# Bacteroides thetaiotaomicron BT_0865, Putative chitobiase

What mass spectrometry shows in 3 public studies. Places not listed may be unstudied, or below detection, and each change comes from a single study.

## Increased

* bamH deletion vs wild type — total membrane fraction of Bacteroides thetaiotaomicron VPI-5482 cultured anaerobically in rich medium — 26-fold (n=3)
* glucose-6-phosphate dehydrogenase (BT1221) deletion vs wild type — outer membrane vesicles from cultures of Bacteroides thetaiotaomicron VPI-5482 — 2.2-fold (n=5)
* rokA deletion in ppGpp0 background vs ppGpp0 alone — whole cells of Bacteroides thetaiotaomicron VPI-5482 — quantified only in Δglk ppGpp0 (n=6)